Title: TXNRD1, Thioredoxin reductase 1, cytoplasmic, Equus caballus

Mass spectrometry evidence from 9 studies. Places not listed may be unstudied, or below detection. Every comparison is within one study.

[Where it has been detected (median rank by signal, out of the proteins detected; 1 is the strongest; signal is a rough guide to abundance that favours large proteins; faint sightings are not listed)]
- myofibroblasts [no. 140 of 3200 (1 study)]
- yolk sac fluid [no. 130 of 660 (1 study)]
- right ventricle [no. 460 of 4600 (1 study)]
- left ventricle [no. 470 of 3600 (2 studies, 400 to 540)]
- left atrium [no. 440 of 3100 (3 studies, 400 to 630)]
- right atrium [no. 510 of 3900 (2 studies, 400 to 630)]
- endometrium [no. 580 of 2000 (1 study)]
- common digital extensor tendon [no. 1200 of 3800 (1 study)]
- superficial digital flexor tendon [no. 1500 of 4600 (1 study)]
- deep digital flexor tendon [no. 1500 of 3900 (1 study)]
- articular cartilage [no. 1600 of 3000 (1 study)]

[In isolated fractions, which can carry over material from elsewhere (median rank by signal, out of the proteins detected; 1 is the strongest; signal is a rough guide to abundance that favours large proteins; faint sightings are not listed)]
- blood plasma, depleted of abundant proteins [no. 160 of 930 (1 study)]
- myofibroblasts, culture medium [no. 160 of 610 (1 study)]
- co-culture, culture medium [no. 170 of 600 (1 study)]